Title: Small molecules annotated in white and zinfandel wines

White wines, together with a zinfandel, were analysed in a global foodomics survey of beverages. Samples were extracted with ethanol and run on reversed-phase liquid chromatography with positive-mode tandem mass spectrometry. Compounds were named by matching their fragment spectra to reference libraries.

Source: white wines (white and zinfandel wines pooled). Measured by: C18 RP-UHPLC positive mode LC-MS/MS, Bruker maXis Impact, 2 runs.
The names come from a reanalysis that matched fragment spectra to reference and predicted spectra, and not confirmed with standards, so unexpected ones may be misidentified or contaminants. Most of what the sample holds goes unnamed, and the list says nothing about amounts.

- Indolelactic acid  seen in 2 of 2 runs
- N6-Succinyladenosine  seen in 2 of 2 runs
- Tetrahydroharman-3-carboxylic acid  seen in 2 of 2 runs
- Tryptophan  seen in 2 of 2 runs
- Tyrosine  seen in 2 of 2 runs
- Tyrosine ethyl ester  seen in 2 of 2 runs
- Arginine  seen in 1 of 2 runs
- Ethyl caffeate  seen in 1 of 2 runs
- Tryptophan ethyl ester  seen in 1 of 2 runs

Ethyl esters of tyrosine, tryptophan and caffeic acid point to esterification with ethanol during fermentation and ageing. Indolelactic acid and the beta-carboline tetrahydroharman-3-carboxylic acid are tryptophan derivatives known from fermented beverages, including wine. Zinfandel is a red grape, so this is not purely a white-grape list.